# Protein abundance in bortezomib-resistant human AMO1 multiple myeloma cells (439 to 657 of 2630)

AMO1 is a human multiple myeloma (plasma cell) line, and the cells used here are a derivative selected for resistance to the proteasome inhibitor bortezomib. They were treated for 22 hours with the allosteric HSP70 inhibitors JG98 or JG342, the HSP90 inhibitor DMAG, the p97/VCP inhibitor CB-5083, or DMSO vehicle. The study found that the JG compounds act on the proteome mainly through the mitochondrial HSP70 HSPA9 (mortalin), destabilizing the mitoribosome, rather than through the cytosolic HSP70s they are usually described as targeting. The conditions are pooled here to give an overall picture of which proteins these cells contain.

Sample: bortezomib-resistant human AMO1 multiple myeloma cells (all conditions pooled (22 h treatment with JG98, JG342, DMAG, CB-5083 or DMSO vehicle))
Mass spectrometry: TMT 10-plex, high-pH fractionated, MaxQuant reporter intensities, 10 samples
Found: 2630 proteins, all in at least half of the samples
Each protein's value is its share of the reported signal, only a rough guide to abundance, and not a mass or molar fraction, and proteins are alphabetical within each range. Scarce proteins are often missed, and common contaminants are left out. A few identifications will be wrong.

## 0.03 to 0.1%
{"Gene": "ABCE1", "Protein": "ATP-binding cassette sub-family E member 1"}
{"Gene": "ACAT2", "Protein": "Acetyl-CoA acetyltransferase, cytosolic"}
{"Gene": "ACLY", "Protein": "ATP-citrate synthase"}
{"Gene": "ACOT7", "Protein": "Cytosolic acyl coenzyme A thioester hydrolase"}
{"Gene": "ACSL4", "Protein": "Long-chain-fatty-acid--CoA ligase 4"}
{"Gene": "ACTN1", "Protein": "Alpha-actinin-1"}
{"Gene": "ACTR2", "Protein": "Actin-related protein 2"}
{"Gene": "ADA", "Protein": "Adenosine deaminase"}
{"Gene": "ADRM1", "Protein": "Proteasomal ubiquitin receptor ADRM1"}
{"Gene": "AFG3L2", "Protein": "Mitochondrial inner membrane m-AAA protease component AFG3L2"}
{"Gene": "AHSA1", "Protein": "Activator of 90 kDa heat shock protein ATPase homolog 1"}
{"Gene": "AIMP2", "Protein": "Aminoacyl tRNA synthase complex-interacting multifunctional protein 2"}
{"Gene": "ALDH9A1", "Protein": "4-trimethylaminobutyraldehyde dehydrogenase"}
{"Gene": "ARCN1", "Protein": "Coatomer subunit delta"}
{"Gene": "ARPC5", "Protein": "Actin-related protein 2/3 complex subunit 5"}
{"Gene": "ATAD3A", "Protein": "ATPase family AAA domain-containing protein 3A"}
{"Gene": "ATG3", "Protein": "Ubiquitin-like-conjugating enzyme ATG3"}
{"Gene": "ATP1A3", "Protein": "Sodium/potassium-transporting ATPase subunit alpha-3"}
{"Gene": "ATP1B3", "Protein": "Sodium/potassium-transporting ATPase subunit beta-3"}
{"Gene": "ATP5F1E", "Protein": "ATP synthase F(1) complex subunit epsilon, mitochondrial"}
{"Gene": "BAZ1B", "Protein": "Tyrosine-protein kinase BAZ1B"}
{"Gene": "BCAP31", "Protein": "B-cell receptor-associated protein 31"}
{"Gene": "BCLAF1", "Protein": "Bcl-2-associated transcription factor 1"}
{"Gene": "BUB3", "Protein": "Mitotic checkpoint protein BUB3"}
{"Gene": "C19orf53", "Protein": "Leydig cell tumor 10 kDa protein homolog"}
{"Gene": "CALM3/CALM2/CALM1", "Protein": "Calmodulin-3"}
{"Gene": "CAPRIN1", "Protein": "Caprin-1"}
{"Gene": "CAPZB", "Protein": "F-actin-capping protein subunit beta"}
{"Gene": "CBX3", "Protein": "Chromobox protein homolog 3"}
{"Gene": "CCDC86", "Protein": "Coiled-coil domain-containing protein 86"}
{"Gene": "CD59", "Protein": "CD59 glycoprotein"}
{"Gene": "CDC42", "Protein": "Cell division control protein 42 homolog"}
{"Gene": "CDC5L", "Protein": "Cell division cycle 5-like protein"}
{"Gene": "CELF2", "Protein": "CUGBP Elav-like family member 2"}
{"Gene": "CHD4", "Protein": "Chromodomain-helicase-DNA-binding protein 4"}
{"Gene": "CHMP4B", "Protein": "Charged multivesicular body protein 4b"}
{"Gene": "CHORDC1", "Protein": "Cysteine and histidine-rich domain-containing protein 1"}
{"Gene": "CLIC1", "Protein": "Chloride intracellular channel protein 1"}
{"Gene": "CLTA", "Protein": "Clathrin light chain A"}
{"Gene": "CLTC", "Protein": "Clathrin heavy chain 1"}
{"Gene": "CNN2", "Protein": "Calponin-2"}
{"Gene": "CNPY2", "Protein": "Protein canopy homolog 2"}
{"Gene": "COPA", "Protein": "Coatomer subunit alpha"}
{"Gene": "CORO1C", "Protein": "Coronin-1C"}
{"Gene": "COX4I1", "Protein": "Cytochrome c oxidase subunit 4 isoform 1, mitochondrial"}
{"Gene": "COX5B", "Protein": "Cytochrome c oxidase subunit 5B, mitochondrial"}
{"Gene": "COX6C", "Protein": "Cytochrome c oxidase subunit 6C"}
{"Gene": "CPNE1", "Protein": "Copine-1"}
{"Gene": "CPSF6", "Protein": "Cleavage and polyadenylation specificity factor subunit 6"}
{"Gene": "CSDE1", "Protein": "Cold shock domain-containing protein E1"}
{"Gene": "CT45A10/CT45A2/CT45A9/…", "Protein": "Cancer/testis antigen family 45 member A10"}
{"Gene": "DAZAP1", "Protein": "DAZ-associated protein 1"}
{"Gene": "DCTN1", "Protein": "Dynactin subunit 1"}
{"Gene": "DDOST", "Protein": "Dolichyl-diphosphooligosaccharide--protein glycosyltransferase 48 kDa subunit"}
{"Gene": "DDX10", "Protein": "Probable ATP-dependent RNA helicase DDX10"}
{"Gene": "DDX19A/DDX19B", "Protein": "ATP-dependent RNA helicase DDX19A"}
{"Gene": "DEK", "Protein": "Protein DEK"}
{"Gene": "DLST", "Protein": "Dihydrolipoyllysine-residue succinyltransferase component of 2-oxoglutarate dehydrogenase complex, mitochondrial"}
{"Gene": "DNAJC8", "Protein": "DnaJ homolog subfamily C member 8"}
{"Gene": "DNMT1", "Protein": "DNA (cytosine-5)-methyltransferase 1"}
{"Gene": "DPYSL2", "Protein": "Dihydropyrimidinase-related protein 2"}
{"Gene": "DTYMK", "Protein": "Thymidylate kinase"}
{"Gene": "DUT", "Protein": "Deoxyuridine 5'-triphosphate nucleotidohydrolase, mitochondrial"}
{"Gene": "EDF1", "Protein": "Endothelial differentiation-related factor 1"}
{"Gene": "EFHD2", "Protein": "EF-hand domain-containing protein D2"}
{"Gene": "EIF2AK2", "Protein": "Interferon-induced, double-stranded RNA-activated protein kinase"}
{"Gene": "EIF3B", "Protein": "Eukaryotic translation initiation factor 3 subunit B"}
{"Gene": "EIF3D", "Protein": "Eukaryotic translation initiation factor 3 subunit D"}
{"Gene": "EIF4E", "Protein": "Eukaryotic translation initiation factor 4E"}
{"Gene": "EIF4G2", "Protein": "Eukaryotic translation initiation factor 4 gamma 2"}
{"Gene": "ELAVL1", "Protein": "ELAV-like protein 1"}
{"Gene": "ELOB", "Protein": "Elongin-B"}
{"Gene": "ERP44", "Protein": "Endoplasmic reticulum resident protein 44"}
{"Gene": "ESD", "Protein": "S-formylglutathione hydrolase"}
{"Gene": "EWSR1", "Protein": "RNA-binding protein EWS"}
{"Gene": "FAM50A", "Protein": "Protein FAM50A"}
{"Gene": "FKBP5", "Protein": "Peptidyl-prolyl cis-trans isomerase FKBP5"}
{"Gene": "FUBP3", "Protein": "Far upstream element-binding protein 3"}
{"Gene": "GARS1", "Protein": "Glycine--tRNA ligase"}
{"Gene": "GATD3", "Protein": "Glutamine amidotransferase-like class 1 domain-containing protein 3, mitochondrial"}
{"Gene": "GMFG", "Protein": "Glia maturation factor gamma"}
{"Gene": "GOT2", "Protein": "Aspartate aminotransferase, mitochondrial"}
{"Gene": "GSTP1", "Protein": "Glutathione S-transferase P"}
{"Gene": "H1-3", "Protein": "Histone H1.3"}
{"Gene": "H2AZ2/H2AZ1", "Protein": "Histone H2A.V"}
{"Gene": "HCFC1", "Protein": "Host cell factor 1"}
{"Gene": "HLA-A/HLA-H", "Protein": "HLA class I histocompatibility antigen, A alpha chain"}
{"Gene": "HMGA1", "Protein": "High mobility group protein HMG-I/HMG-Y"}
{"Gene": "HMGB3", "Protein": "High mobility group protein B3"}
{"Gene": "HNRNPH3", "Protein": "Heterogeneous nuclear ribonucleoprotein H3"}
{"Gene": "HNRNPUL1", "Protein": "Heterogeneous nuclear ribonucleoprotein U-like protein 1"}
{"Gene": "HSD17B10", "Protein": "3-hydroxyacyl-CoA dehydrogenase type-2"}
{"Gene": "IL16", "Protein": "Pro-interleukin-16"}
{"Gene": "IRF4", "Protein": "Interferon regulatory factor 4"}
{"Gene": "KARS1", "Protein": "Lysine--tRNA ligase"}
{"Gene": "KRAS", "Protein": "GTPase KRas"}
{"Gene": "KRR1", "Protein": "KRR1 small subunit processome component homolog"}
{"Gene": "LAP3", "Protein": "Cytosol aminopeptidase"}
{"Gene": "LARP1", "Protein": "La-related protein 1"}
{"Gene": "LMAN1", "Protein": "Protein ERGIC-53"}
{"Gene": "LMNB2", "Protein": "Lamin-B2"}
{"Gene": "LRRC47", "Protein": "Leucine-rich repeat-containing protein 47"}
{"Gene": "LSM7", "Protein": "U6 snRNA-associated Sm-like protein LSm7"}
{"Gene": "LUC7L3", "Protein": "Luc7-like protein 3"}
{"Gene": "MCM2", "Protein": "DNA replication licensing factor MCM2"}
{"Gene": "MCM6", "Protein": "DNA replication licensing factor MCM6"}
{"Gene": "MCTS1", "Protein": "Malignant T-cell-amplified sequence 1"}
{"Gene": "ME2", "Protein": "NAD-dependent malic enzyme, mitochondrial"}
{"Gene": "MRPL11", "Protein": "Large ribosomal subunit protein uL11m"}
{"Gene": "MSH6", "Protein": "DNA mismatch repair protein Msh6"}
{"Gene": "MTA2", "Protein": "Metastasis-associated protein MTA2"}
{"Gene": "NAA15", "Protein": "N-alpha-acetyltransferase 15, NatA auxiliary subunit"}
{"Gene": "NANS", "Protein": "N-acetylneuraminate-9-phosphate synthase"}
{"Gene": "NAP1L1", "Protein": "Nucleosome assembly protein 1-like 1"}
{"Gene": "NARS1", "Protein": "Asparagine--tRNA ligase, cytoplasmic"}
{"Gene": "NASP", "Protein": "Nuclear autoantigenic sperm protein"}
{"Gene": "NDUFA8", "Protein": "NADH dehydrogenase [ubiquinone] 1 alpha subcomplex subunit 8"}
{"Gene": "NDUFS1", "Protein": "NADH-ubiquinone oxidoreductase 75 kDa subunit, mitochondrial"}
{"Gene": "NHERF1", "Protein": "Na(+)/H(+) exchange regulatory cofactor NHE-RF1"}
{"Gene": "NOP58", "Protein": "Nucleolar protein 58"}
{"Gene": "NOSIP", "Protein": "Nitric oxide synthase-interacting protein"}
{"Gene": "NPEPPS/NPEPPSL1", "Protein": "Puromycin-sensitive aminopeptidase"}
{"Gene": "NUCKS1", "Protein": "Nuclear ubiquitous casein and cyclin-dependent kinase substrate 1"}
{"Gene": "NUDT5", "Protein": "ADP-sugar pyrophosphatase"}
{"Gene": "NUP153", "Protein": "Nuclear pore complex protein Nup153"}
{"Gene": "PAK2", "Protein": "Serine/threonine-protein kinase PAK 2"}
{"Gene": "PCBP2", "Protein": "Poly(rC)-binding protein 2"}
{"Gene": "PCK2", "Protein": "Phosphoenolpyruvate carboxykinase [GTP], mitochondrial"}
{"Gene": "PCMT1", "Protein": "Protein-L-isoaspartate(D-aspartate) O-methyltransferase"}
{"Gene": "PDCD6IP", "Protein": "Programmed cell death 6-interacting protein"}
{"Gene": "PDHB", "Protein": "Pyruvate dehydrogenase E1 component subunit beta, mitochondrial"}
{"Gene": "PELO", "Protein": "Protein pelota homolog"}
{"Gene": "PFDN1", "Protein": "Prefoldin subunit 1"}
{"Gene": "PFDN5", "Protein": "Prefoldin subunit 5"}
{"Gene": "PMM2", "Protein": "Phosphomannomutase 2"}
{"Gene": "PNPT1", "Protein": "Polyribonucleotide nucleotidyltransferase 1, mitochondrial"}
{"Gene": "POLDIP3", "Protein": "Polymerase delta-interacting protein 3"}
{"Gene": "PPM1G", "Protein": "Protein phosphatase 1G"}
{"Gene": "PPP2R1A", "Protein": "Serine/threonine-protein phosphatase 2A 65 kDa regulatory subunit A alpha isoform"}
{"Gene": "PPP5C", "Protein": "Serine/threonine-protein phosphatase 5"}
{"Gene": "PRDX6", "Protein": "Peroxiredoxin-6"}
{"Gene": "PRKCSH", "Protein": "Glucosidase 2 subunit beta"}
{"Gene": "PRPS2", "Protein": "Ribose-phosphate pyrophosphokinase 2"}
{"Gene": "PSMA2", "Protein": "Proteasome subunit alpha type-2"}
{"Gene": "PSMB7", "Protein": "Proteasome subunit beta type-7"}
{"Gene": "PSMD11", "Protein": "26S proteasome non-ATPase regulatory subunit 11"}
{"Gene": "PSME2", "Protein": "Proteasome activator complex subunit 2"}
{"Gene": "PTMA", "Protein": "Prothymosin alpha"}
{"Gene": "QARS1", "Protein": "Glutamine--tRNA ligase"}
{"Gene": "RAB11B/RAB11A", "Protein": "Ras-related protein Rab-11B"}
{"Gene": "RABL3", "Protein": "Rab-like protein 3"}
{"Gene": "RAC1/RAC3", "Protein": "Ras-related C3 botulinum toxin substrate 1"}
{"Gene": "RAD50", "Protein": "DNA repair protein RAD50"}
{"Gene": "RAE1", "Protein": "mRNA export factor RAE1"}
{"Gene": "RARS1", "Protein": "Arginine--tRNA ligase, cytoplasmic"}
{"Gene": "RBM25", "Protein": "RNA-binding protein 25"}
{"Gene": "RBM39", "Protein": "RNA-binding protein 39"}
{"Gene": "RCC2", "Protein": "Protein RCC2"}
{"Gene": "RHOA", "Protein": "Transforming protein RhoA"}
{"Gene": "RNASEH2A", "Protein": "Ribonuclease H2 subunit A"}
{"Gene": "RNPS1", "Protein": "RNA-binding protein with serine-rich domain 1"}
{"Gene": "RPIA", "Protein": "Ribose-5-phosphate isomerase"}
{"Gene": "RPLP0/RPLP0P6", "Protein": "Large ribosomal subunit protein uL10"}
{"Gene": "RPS28", "Protein": "Small ribosomal subunit protein eS28"}
{"Gene": "RRP1B", "Protein": "Ribosomal RNA processing protein 1 homolog B"}
{"Gene": "SARNP", "Protein": "SAP domain-containing ribonucleoprotein"}
{"Gene": "SARS1", "Protein": "Serine--tRNA ligase, cytoplasmic"}
{"Gene": "SBDS", "Protein": "Ribosome maturation protein SBDS"}
{"Gene": "SEPTIN2", "Protein": "Septin-2"}
{"Gene": "SEPTIN7", "Protein": "Septin-7"}
{"Gene": "SET/SETSIP", "Protein": "Protein SET"}
{"Gene": "SF1", "Protein": "Splicing factor 1"}
{"Gene": "SF3A1", "Protein": "Splicing factor 3A subunit 1"}
{"Gene": "SF3A2", "Protein": "Splicing factor 3A subunit 2"}
{"Gene": "SFN", "Protein": "14-3-3 protein sigma"}
{"Gene": "SH3GLB2", "Protein": "Endophilin-B2"}
{"Gene": "SKP1", "Protein": "S-phase kinase-associated protein 1"}
{"Gene": "SLTM", "Protein": "SAFB-like transcription modulator"}
{"Gene": "SMARCA5", "Protein": "SWI/SNF-related matrix-associated actin-dependent regulator of chromatin subfamily A member 5"}
{"Gene": "SMC4", "Protein": "Structural maintenance of chromosomes protein 4"}
{"Gene": "SMCHD1", "Protein": "Structural maintenance of chromosomes flexible hinge domain-containing protein 1"}
{"Gene": "SNRPD2", "Protein": "Small nuclear ribonucleoprotein Sm D2"}
{"Gene": "SNRPD3", "Protein": "Small nuclear ribonucleoprotein Sm D3"}
{"Gene": "SNX6", "Protein": "Sorting nexin-6"}
{"Gene": "SRP9", "Protein": "Signal recognition particle 9 kDa protein"}
{"Gene": "SRPRB", "Protein": "Signal recognition particle receptor subunit beta"}
{"Gene": "SRRM2", "Protein": "Serine/arginine repetitive matrix protein 2"}
{"Gene": "SRRT", "Protein": "Serrate RNA effector molecule homolog"}
{"Gene": "SRSF2", "Protein": "Serine/arginine-rich splicing factor 2"}
{"Gene": "SRSF5", "Protein": "Serine/arginine-rich splicing factor 5"}
{"Gene": "SSBP1", "Protein": "Single-stranded DNA-binding protein, mitochondrial"}
{"Gene": "SUCLA2", "Protein": "Succinate--CoA ligase [ADP-forming] subunit beta, mitochondrial"}
{"Gene": "TAF15", "Protein": "TATA-binding protein-associated factor 2N"}
{"Gene": "TBCB", "Protein": "Tubulin-folding cofactor B"}
{"Gene": "TBL2", "Protein": "Transducin beta-like protein 2"}
{"Gene": "TFAM", "Protein": "Transcription factor A, mitochondrial"}
{"Gene": "THRAP3", "Protein": "Thyroid hormone receptor-associated protein 3"}
{"Gene": "TIMM44", "Protein": "Mitochondrial import inner membrane translocase subunit TIM44"}
{"Gene": "TMPO", "Protein": "Lamina-associated polypeptide 2, isoform alpha"}
{"Gene": "TOP2A", "Protein": "DNA topoisomerase 2-alpha"}
{"Gene": "TPP2", "Protein": "Tripeptidyl-peptidase 2"}
{"Gene": "TRA2B", "Protein": "Transformer-2 protein homolog beta"}
{"Gene": "TRAP1", "Protein": "Heat shock protein 75 kDa, mitochondrial"}
{"Gene": "TSTD1", "Protein": "Thiosulfate:glutathione sulfurtransferase"}
{"Gene": "TTC1", "Protein": "Tetratricopeptide repeat protein 1"}
{"Gene": "UBA52", "Protein": "Ubiquitin-ribosomal protein eL40 fusion protein"}
{"Gene": "UBE2V1", "Protein": "Ubiquitin-conjugating enzyme E2 variant 1"}
{"Gene": "UBTF", "Protein": "Nucleolar transcription factor 1"}
{"Gene": "UCHL5", "Protein": "Ubiquitin carboxyl-terminal hydrolase isozyme L5"}
{"Gene": "UGGT1", "Protein": "UDP-glucose:glycoprotein glucosyltransferase 1"}
{"Gene": "UQCRC1", "Protein": "Cytochrome b-c1 complex subunit 1, mitochondrial"}
{"Gene": "UQCRFS1/UQCRFS1P1", "Protein": "Cytochrome b-c1 complex subunit Rieske, mitochondrial"}
{"Gene": "VAPA", "Protein": "Vesicle-associated membrane protein-associated protein A"}
{"Gene": "VPS4B", "Protein": "Vacuolar protein sorting-associated protein 4B"}
{"Gene": "WBP11", "Protein": "WW domain-binding protein 11"}
{"Gene": "YWHAB", "Protein": "14-3-3 protein beta/alpha"}
{"Gene": "ZC3H15", "Protein": "Zinc finger CCCH domain-containing protein 15"}
{"Gene": "ZC3HAV1", "Protein": "Zinc finger CCCH-type antiviral protein 1"}
{"Gene": "ZNF638", "Protein": "Zinc finger protein 638"}